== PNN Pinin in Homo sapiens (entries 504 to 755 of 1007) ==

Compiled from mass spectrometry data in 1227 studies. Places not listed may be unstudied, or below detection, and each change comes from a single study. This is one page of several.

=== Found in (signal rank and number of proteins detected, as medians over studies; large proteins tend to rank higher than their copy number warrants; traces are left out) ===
* iPSC-derived cardiomyocytes [no. 1700 of 6000 (7 studies, 520 to 2500)]
* AsPC-1 cells [no. 1400 of 4000 (3 studies, 1300 to 1600)]
* dermal lymphatic endothelial cells [no. 1500 of 4600 (1 study)]
* embryo [no. 750 of 1200 (1 study)]
* HPDE cells [no. 1100 of 2500 (1 study)]
* ACHN cells [no. 1300 of 3400 (1 study)]
* endometrium [no. 1400 of 4000 (1 study)]
* HFE cells [no. 910 of 1700 (1 study)]
* neural stem cells [no. 2000 of 8400 (2 studies, 1400 to 2700)]
* DU145 cells [no. 1800 of 6200 (2 studies, 1000 to 2500)]
* NCI-H838 cells [no. 1300 of 3100 (1 study)]
* BxPC-3 cells [no. 1300 of 3300 (3 studies, 900 to 1300)]
* brainstem organoids [no. 1200 of 3000 (1 study)]
* ECRF24 cells [no. 1300 of 3300 (1 study)]
* articular chondrocytes [no. 1900 of 7200 (1 study)]
* colon [no. 1500 of 4400 (7 studies, 790 to 2100)]
* ReN-derived astrocytes [no. 1100 of 2300 (1 study)]
* intestine [no. 1100 of 2200 (1 study)]
* bronchial epithelial cells (Homo sapiens with Severe acute respiratory syndrome coronavirus 2) [no. 1700 of 5400 (1 study)]
* adipose-derived stem cells [no. 1300 of 3100 (1 study)]
* epidermis of skin equivalent [no. 1400 of 3700 (1 study)]
* LUHMES cells [no. 1600 of 4700 (2 studies, 1500 to 1600)]
* IMR-32 cells [no. 1300 of 3200 (1 study)]
* NCI-H2030 cells [no. 1700 of 5600 (2 studies, 1700 to 1800)]
* Caki-2 cells [no. 1300 of 3300 (1 study)]
* pelvis [no. 1700 of 5400 (1 study)]
* C1R cells [no. 1100 of 2200 (1 study)]
* amniotic fluid cells [no. 1200 of 2700 (1 study)]
* LN-18 cells [no. 1100 of 2300 (1 study)]
* vertebra [no. 1800 of 5700 (1 study)]
* lung [no. 1600 of 4700 (7 studies, 760 to 2100)]
* adrenal gland [no. 1900 of 6900 (2 studies, 1800 to 2100)]
* SK-MEL-239 cells [no. 1600 of 4700 (1 study)]
* regulatory T cells [no. 1300 of 3100 (1 study)]
* limbal epithelial stem cells [no. 1500 of 4100 (1 study)]
* honeycomb cyst airway [no. 1400 of 3500 (1 study)]
* umbilical vein endothelial cells [no. 1700 of 5400 (5 studies, 960 to 2000)]
* oral squamous cell carcinoma [no. 1600 of 4600 (1 study)]
* choroid plexus organoids [no. 1900 of 6300 (1 study)]
* kidney tubulointerstitium [no. 2000 of 6800 (1 study)]
* frontal lobe [no. 1300 of 3000 (1 study)]
* endothelial cells [no. 1600 of 4300 (1 study)]
* prefrontal cortex [no. 2200 of 8500 (1 study)]
* C3A cells [no. 1400 of 3400 (1 study)]
* glioblastoma primary cells [no. 1400 of 3200 (1 study)]
* bronchial epithelial cells [no. 1600 of 4600 (2 studies)]
* epidermal keratinocytes [no. 1400 of 3400 (2 studies, 970 to 1800)]
* NUGC cells [no. 1200 of 2200 (1 study)]
* MKN cells [no. 1100 of 2200 (1 study)]
* dermal fibroblasts [no. 1800 of 5700 (8 studies, middle half 1600 to 2300)]
* maternal-fetal contact region [no. 850 of 1200 (1 study)]
* bone marrow mesenchymal stromal cells [no. 1900 of 5800 (1 study)]
* teratoma [no. 1400 of 3400 (1 study)]
* synovial fibroblasts [no. 1600 of 4100 (2 studies, 1100 to 2100)]
* pelvis bone marrow [no. 1800 of 5500 (1 study)]
* KGN cells [no. 1600 of 4100 (3 studies, 1200 to 3000)]
* NCM460 cells [no. 910 of 1300 (1 study)]
* iPSC-derived dopaminergic neurons [no. 2300 of 8800 (1 study)]
* monocyte-derived macrophages [no. 1900 of 5700 (5 studies, 1100 to 2200)]
* KURAMOCHI cells [no. 1800 of 5100 (1 study)]
* QH cells [no. 1500 of 3500 (1 study)]
* HFFF-TERT fibroblasts (Homo sapiens with human cytomegalovirus) [no. 1900 of 5800 (1 study)]
* conventional CD4+ T cells [no. 1400 of 3000 (1 study)]
* melanoma tumor [no. 1300 of 2700 (1 study)]
* blastocyst [no. 2000 of 5800 (1 study)]
* H226 cells [no. 1400 of 3100 (1 study)]
* trophoblast stem cells [no. 1900 of 5200 (2 studies, 1300 to 2400)]
* pancreatic cancer cell lines [no. 1500 of 3500 (1 study)]
* CHP-212 cells [no. 1100 of 1900 (1 study)]
* keratinocytes [no. 1700 of 4200 (4 studies, 1100 to 2000)]
* germinal vesicle oocytes [no. 2000 of 6000 (1 study)]
* MKL-1 cells (Homo sapiens with Merkel cell polyomavirus) [no. 1600 of 3900 (1 study)]
* CD3+ T cells [no. 1500 of 3100 (1 study)]
* pancreas [no. 1600 of 3600 (6 studies, 500 to 3000)]
* pancreatic stroma [no. 1200 of 2000 (1 study)]
* placental villi [no. 1500 of 3200 (1 study)]
* HBLAK cells [no. 1300 of 2400 (1 study)]
* CaOV3 cells [no. 1900 of 5000 (1 study)]
* MUTZ-3 cells [no. 1700 of 4200 (1 study)]
* craniopharyngioma [no. 1600 of 3600 (1 study)]
* meibomian gland carcinoma cells [no. 1600 of 3800 (1 study)]
* stem cell-derived cardiomyocyte aggregates [no. 1700 of 4000 (1 study)]
* CFPAC-1 cells [no. 1300 of 2300 (1 study)]
* SK-HEP-1 cells [no. 1600 of 3600 (1 study)]
* myoblasts [no. 1500 of 3400 (1 study)]
* placental villi (Homo sapiens with Zika virus) [no. 1500 of 3200 (1 study)]
* intracellular in epithelial cells (Pseudomonas aeruginosa with Homo sapiens) [no. 1700 of 4200 (1 study)]
* 2102Ep cells [no. 1500 of 3200 (1 study)]
* CD8+ T cells [no. 1400 of 2800 (2 studies, 1100 to 1700)]
* metastatic pancreatic ductal adenocarcinoma tumor [no. 2300 of 7000 (1 study)]
* metastatic tumor [no. 1300 of 2100 (1 study)]
* HBEC3-KT cells [no. 1900 of 4600 (1 study)]
* intestinal organoid monolayers (Homo sapiens with microbial community) [no. 2200 of 6300 (1 study)]
* BEAS-2B cells [no. 1400 of 2500 (3 studies, 670 to 1500)]
* myoblasts (Homo sapiens with Zika virus) [no. 1600 of 3300 (1 study)]
* liver metastasis [no. 2300 of 7000 (1 study)]
* glioblastoma tumor [no. 1600 of 3100 (1 study)]
* interventricular septum [no. 2100 of 5400 (1 study)]
* intrahepatic cholangiocarcinoma cell lines [no. 1400 of 2700 (1 study)]
* lung tumor [no. 1700 of 3500 (3 studies, 1400 to 2100)]
* pancreatic islets [no. 1900 of 4700 (3 studies, 1400 to 2400)]
* Patu-T cells [no. 1500 of 2800 (1 study)]
* colon goblet cells [no. 2300 of 6800 (1 study)]
* neutrophils [no. 1600 of 3100 (4 studies, 1200 to 2000)]
* ileum [no. 1700 of 3500 (1 study)]
* dentate gyrus [no. 2000 of 4900 (1 study)]
* adipose tissue mast cells [no. 1600 of 3000 (1 study)]
* skull [no. 1900 of 4200 (2 studies, 1800 to 1900)]
* cultured adipocytes [no. 2200 of 6000 (1 study)]
* pancreatic stellate cells [no. 1900 of 4200 (1 study)]
* nasal epithelium ALI culture (Homo sapiens with Severe acute respiratory syndrome coronavirus 2) [no. 1900 of 4300 (1 study)]
* skin mast cells [no. 1600 of 2900 (1 study)]
* thyroid gland [no. 1900 of 4100 (2 studies, 1700 to 2100)]
* UPMD2 cells [no. 1700 of 3200 (1 study)]
* placenta barrier model [no. 2500 of 7000 (1 study)]
* trophectoderm stem cells [no. 1600 of 3000 (1 study)]
* nasal epithelium ALI culture [no. 1900 of 4300 (1 study)]
* epidermis [no. 1500 of 2600 (1 study)]
* iPSC-derived cortical neurons [no. 2200 of 5500 (2 studies, 1400 to 3000)]
* breast [no. 2400 of 6600 (2 studies, 760 to 4100)]
* cerebellum [no. 1800 of 3800 (2 studies, 1500 to 2200)]
* WPMY-1 cells [no. 1700 of 3100 (1 study)]
* olfactory neuroepithelial cells [no. 1600 of 2900 (1 study)]
* epithelial cells [no. 1600 of 2900 (1 study)]
* granulosa cells [no. 1900 of 4000 (4 studies, 1300 to 2300)]
* small airway [no. 1600 of 2600 (1 study)]
* PL45 cells [no. 1500 of 2500 (1 study)]
* bone marrow mesenchymal progenitor cells [no. 1800 of 3500 (1 study)]
* microglia [no. 2600 of 7200 (1 study)]
* 786-O cells [no. 1400 of 2200 (1 study)]
* UPMM3 cells [no. 1800 of 3200 (1 study)]
* skin fibroblasts [no. 2100 of 4500 (6 studies, 1500 to 2400)]
* colorectal adenoma [no. 2200 of 5200 (2 studies, 2100 to 2300)]
* osteoblasts [no. 2600 of 7100 (1 study)]
* prostate tumor orthograft (Homo sapiens with Mus musculus) [no. 1700 of 3100 (1 study)]
* heart [no. 1600 of 2800 (1 study)]
* exocrine pancreas [no. 2400 of 5800 (2 studies, 2100 to 2600)]
* CA1 region of hippocampus [no. 2300 of 5300 (1 study)]
* blood neutrophils [no. 2000 of 4000 (5 studies, 1900 to 2400)]
* olfactory mucosa [no. 1800 of 3300 (1 study)]
* cholangiocytes [no. 2700 of 7500 (1 study)]
* colon mucosa [no. 2100 of 4600 (2 studies, 1700 to 2600)]
* vertebra bone marrow [no. 2300 of 5400 (1 study)]
* intestinal epithelial cell monolayers [no. 2300 of 5500 (1 study)]
* cardiac organoids [no. 2300 of 5200 (2 studies)]
* colorectal tumor [no. 2000 of 4000 (5 studies, 1400 to 2300)]
* pancreatic tumor epithelium [no. 1800 of 3200 (1 study)]
* bone marrow mesenchymal stem cells [no. 2700 of 7100 (1 study)]
* temporal cortex [no. 2300 of 5300 (1 study)]
* hepatocytes [no. 2100 of 4500 (5 studies, 1100 to 2700)]
* podocytes [no. 1700 of 2700 (2 studies, 1600 to 1700)]
* induced hepatocytes [no. 2500 of 5900 (1 study)]
* myotubes [no. 2300 of 4800 (1 study)]
* skull bone marrow [no. 2200 of 4300 (1 study)]
* Huh-7 Lunet cells [no. 1700 of 2700 (1 study)]
* skin organoid epidermis [no. 2800 of 7100 (1 study)]
* differentiated neural progenitor cells [no. 2600 of 5900 (1 study)]
* hepatocyte spheroids [no. 2000 of 3400 (2 studies, 1800 to 2200)]
* skin [no. 2300 of 4700 (5 studies, 1700 to 3000)]
* internal thoracic artery endothelial cells [no. 1900 of 3000 (1 study)]
* left ventricle myocardium [no. 1800 of 2800 (1 study)]
* macrophages [no. 2100 of 3900 (1 study)]
* alveolar type 2 epithelial cells [no. 1800 of 2600 (1 study)]
* mature monocyte-derived dendritic cells (Homo sapiens with human herpesvirus 1) [no. 2100 of 3800 (1 study)]
* Hs 766T cells [no. 1800 of 2700 (1 study)]
* mature monocyte-derived dendritic cells [no. 2100 of 3800 (1 study)]
* brain [no. 2500 of 5100 (3 studies, 1500 to 2800)]
* HGEK-16 gingival keratinocytes [no. 1900 of 3100 (1 study)]
* head and neck squamous cell carcinoma tumor [no. 3400 of 9200 (1 study)]
* HCC1937 cells [no. 2200 of 4100 (1 study)]
* monocyte-derived mature dendritic cells (Homo sapiens with Human alphaherpesvirus 1) [no. 2200 of 3900 (1 study)]
* circulating osteoprogenitor cells [no. 1900 of 2900 (1 study)]
* HGEK-16 gingival keratinocytes (Homo sapiens with Aggregatibacter aphrophilus) [no. 2000 of 3300 (1 study)]
* mature monocyte-derived dendritic cells (Homo sapiens with human herpesvirus 2) [no. 2200 of 3800 (1 study)]
* HFF-1 cells (Homo sapiens with Monkeypox virus) [no. 2000 of 3000 (1 study)]
* primary hepatocytes [no. 2600 of 5400 (2 studies, 2100 to 3200)]
* HGEK-16 gingival keratinocytes (Homo sapiens with Aggregatibacter actinomycetemcomitans) [no. 2100 of 3300 (1 study)]
* 3D bone model [no. 2100 of 3300 (1 study)]
* skeletal muscle fibers [no. 2100 of 3200 (1 study)]
* SCaBER cells [no. 2700 of 5400 (1 study)]
* monocyte-derived mature dendritic cells [no. 2300 of 3900 (1 study)]
* hippocampal graft (Homo sapiens with Mus musculus) [no. 3200 of 7600 (1 study)]
* iPSC-derived midbrain dopaminergic neurons [no. 3100 of 6800 (2 studies, 2300 to 3800)]
* HGEK-16 gingival keratinocytes (Homo sapiens with Aggregatibacter aphrophilus with Aggregatibacter actinomycetemcomitans) [no. 2100 of 3300 (1 study)]
* monocyte-derived mature dendritic cells (Homo sapiens with Human alphaherpesvirus 2) [no. 2300 of 3900 (1 study)]
* myocardium [no. 3000 of 6000 (1 study)]
* MDA-MB-415 cells [no. 2500 of 4000 (1 study)]
* 2-cell embryo [no. 3100 of 6100 (1 study)]
* organotypic epidermis [no. 3300 of 6700 (1 study)]
* coronary artery smooth muscle cells [no. 2500 of 3800 (1 study)]
* jejunal enterocytes [no. 3200 of 6200 (1 study)]
* nasal mucosa [no. 2600 of 4000 (1 study)]
* telencephalic organoids [no. 3200 of 5900 (1 study)]
* jejunal enteroids [no. 3400 of 6700 (1 study)]
* bronchoalveolar lavage fluid [no. 2900 of 4600 (1 study)]
* bile duct [no. 2900 of 4600 (1 study)]
* hippocampus [no. 3100 of 5300 (1 study)]
* liver [no. 3000 of 4900 (13 studies, middle half 2000 to 3400)]
* jejunal mucosa [no. 3500 of 6400 (1 study)]
* kidney [no. 2800 of 4200 (4 studies, 1200 to 3900)]
* perirhinal cortex [no. 3100 of 4900 (1 study)]
* dental pulp stem cells [no. 3000 of 4400 (1 study)]
* LX-2 cells [no. 3900 of 7300 (2 studies, 3700 to 4200)]
* IMR-90 cells [no. 4000 of 7500 (1 study)]
* white matter [no. 3900 of 6900 (1 study)]
* thoracic aorta [no. 4000 of 6800 (1 study)]
* cerebral cortex [no. 3700 of 5600 (3 studies, 3600 to 4600)]
* right atrium [no. 3700 of 5300 (1 study)]
* mesangial cells [no. 4600 of 6800 (1 study)]

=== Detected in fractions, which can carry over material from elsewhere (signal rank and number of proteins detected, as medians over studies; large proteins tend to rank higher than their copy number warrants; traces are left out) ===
* Huh7 cells, nucleus [no. 68 of 4200 (1 study)]
* KU812 cells, RNA-binding proteome [no. 39 of 1400 (1 study)]
* RPE1 cells, chromatin [no. 120 of 4600 (1 study)]
* HEK293 cells, polysome fractions 9-10 [no. 120 of 2900 (1 study)]
* coronary artery endothelial cells, nucleus [no. 80 of 1200 (1 study)]
* HAP1 cells, nucleus [no. 120 of 2400 (1 study)]
* HEK293 cells, polysome fractions 11-20 [no. 120 of 2300 (1 study)]
* fibroblasts, nucleus [no. 220 of 6600 (1 study)]
* HEK293 cells, chromatin [no. 190 of 4500 (1 study)]
* fibroblasts, nucleus (Homo sapiens with Murine respirovirus) [no. 240 of 6600 (1 study)]
* HEK293 cells, Sarkosyl-soluble fraction [no. 170 of 3300 (1 study)]
* KBM-7 cells, chromatin [no. 170 of 3200 (1 study)]
* U2OS cells, microtubule-enriched residue [no. 170 of 2800 (1 study)]
* HEK293F cells, nucleus [no. 240 of 5100 (1 study)]
* U2OS cells, chromatin [no. 210 of 3600 (2 studies, 200 to 220)]
* foreskin fibroblasts, nucleus [no. 250 of 4500 (1 study)]
* HEK293 cells, nucleoplasm [no. 270 of 3700 (2 studies, 250 to 280)]
* naive pluripotent stem cells, chromatin [no. 390 of 5600 (1 study)]
* HEK293 cells, exported nanoparticle-condensate complexes [no. 270 of 2500 (1 study)]
* REH cells, nucleus [no. 210 of 1400 (1 study)]
* SH-SY5Y cells, cell surface [no. 270 of 2300 (1 study)]
* A549 cells, nucleus [no. 260 of 1500 (1 study)]
* MDA-MB-231 cells, nucleus [no. 450 of 4600 (1 study)]
* U2OS cells, nucleus [no. 340 of 2300 (2 studies, 190 to 500)]
* HCT116 cells, nucleus [no. 370 of 2700 (3 studies, 180 to 680)]
* T-47D cells, extracellular vesicles [no. 190 of 690 (1 study)]
* HEK293T cells, microsomes [no. 580 of 6400 (1 study)]
* HL-60 cells, nucleus [no. 320 of 1900 (1 study)]
* SU-DHL-5 cells, chromatin [no. 440 of 3400 (1 study)]
* Man-13 embryonic stem cells, culture medium [no. 360 of 2300 (1 study)]
* kidney organoids, extracellular matrix [no. 470 of 3500 (1 study)]
* Jurkat cells, nucleus [no. 340 of 1900 (1 study)]
* BLaER1 cells, chromatin [no. 570 of 4800 (1 study)]
* iPSC-derived cardiac fibroblast matrix, decellularized extracellular matrix [no. 670 of 5700 (1 study)]
* HCT116 cells, nucleoli [no. 280 of 970 (1 study)]
* OVCAR-8 cells, cell surface [no. 330 of 1300 (1 study)]
* HF-TERT fibroblasts, cell surface (Homo sapiens with human cytomegalovirus) [no. 430 of 1700 (1 study)]
* K562 cells, NP-40-soluble fraction [no. 790 of 5400 (1 study)]
* rhabdomyosarcoma cells, membranes [no. 730 of 4500 (1 study)]
* MDS-L cells, nucleus [no. 550 of 2400 (1 study)]
* AMO-1 cells, cell surface [no. 690 of 3400 (1 study)]
* SH-SY5Y cells, extracellular neuromelanin-like granules [no. 540 of 1900 (1 study)]
* frontal cortex, sarkosyl-insoluble fraction [no. 580 of 2100 (1 study)]